# Proximity proteome of a dual H3K27me3/H3K4me3 reader at bivalent chromatin in mouse embryonic stem cells

This synthetic reader joins the CBX7 chromodomain, which binds H3K27me3, to the TAF3 PHD finger, which binds H3K4me3, and is fused to the biotin ligase BASU. It is designed to favour bivalent promoters carrying both marks, which are common at developmental genes in embryonic stem cells. Proteins biotinylated in living mouse embryonic stem cells were captured from nuclear lysates with streptavidin and compared with nuclear BASU alone.

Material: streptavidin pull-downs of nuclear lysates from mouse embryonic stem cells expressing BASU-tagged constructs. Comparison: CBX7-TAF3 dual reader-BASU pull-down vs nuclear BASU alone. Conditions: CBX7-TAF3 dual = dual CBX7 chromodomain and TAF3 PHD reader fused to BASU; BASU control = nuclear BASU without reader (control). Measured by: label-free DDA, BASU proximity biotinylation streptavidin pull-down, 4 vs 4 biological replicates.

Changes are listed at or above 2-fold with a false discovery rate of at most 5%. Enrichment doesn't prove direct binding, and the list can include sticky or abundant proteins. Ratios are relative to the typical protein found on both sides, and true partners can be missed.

Of 481 proteins tested, 51 were enriched.

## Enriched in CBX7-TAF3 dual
Taf3: 41×, 4/4 agree; Jarid2: 30×, 4/4 agree; Brd2: 11×, 4/4 agree; Kdm2a: 11×, 4/4 agree; Mtf2: 10×, 4/4 agree; Bcor: 9.4×, 4/4 agree; Bbx: 7.9×, 4/4 agree; Taf1: 7.5×, 4/4 agree; Epc2: 6.1×, 4/4 agree; Ezh2: 5.4×, 4/4 agree; Samd1: 5.4×, 4/4 agree; Znf518b: 4.3×, 4/4 agree; Kansl1: 4.1×, 4/4 agree; Phf20: 4×, 4/4 agree; Kmt2b: 3.9×, 4/4 agree; Phc1: 3.8×, 4/4 agree; Ubtf: 3.8×, 4/4 agree; Kdm4c: 3.7×, 4/4 agree; Glyr1: 3.6×, 2/2 agree; Taf6: 3.4×, 4/4 agree; Epc1: 3.3×, 4/4 agree; Rnf2: 3.2×, 4/4 agree; L3mbtl2: 3×, 4/4 agree; Wiz: 2.9×, 4/4 agree; Mga: 2.8×, 4/4 agree; Zfp292: 2.7×, 4/4 agree; Rbm3: 2.6×, 4/4 agree; Orc2: 2.6×, 4/4 agree; Klf4: 2.6×, 4/4 agree; Baz1b: 2.6×, 4/4 agree.
Nsd2: 2.6×, 3/3 agree; Septin11: 2.5×, 2/2 agree; Kmt2a: 2.5×, 4/4 agree; Cct4: 2.5×, 2/2 agree; Sin3a: 2.4×, 4/4 agree; Hspd1: 2.4×, 4/4 agree; Taf9/Taf9b: 2.4×, 4/4 agree; Atad5: 2.3×, 4/4 agree; LRWD1: 2.3×, 4/4 agree; Yeats4: 2.3×, 4/4 agree; Eef1b: 2.3×, 2/2 agree; Tet1: 2.2×, 4/4 agree; Eif2s1: 2.2×, 4/4 agree; Cdca5: 2.2×, 4/4 agree; Trip12: 2.2×, 4/4 agree; Maz: 2.1×, 4/4 agree; Vps72: 2.1×, 3/3 agree; Cecr2: 2.1×, 4/4 agree; Rbpj: 2×, 4/4 agree; Mideas: 2×, 4/4 agree.

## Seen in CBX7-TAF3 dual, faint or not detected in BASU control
Cbx7: 4/4 replicates.

Enriched proteins combine Polycomb machinery (JARID2, MTF2, EZH2, BCOR, RNF2, PHC1) with TFIID subunits (TAF1, TAF6, TAF9) and H3K4 methylation-associated factors such as KMT2B. The very high TAF3 signal includes the reader's own TAF3 PHD segment. Because the construct contains both domains, part of the enrichment may come from binding either mark alone rather than both together.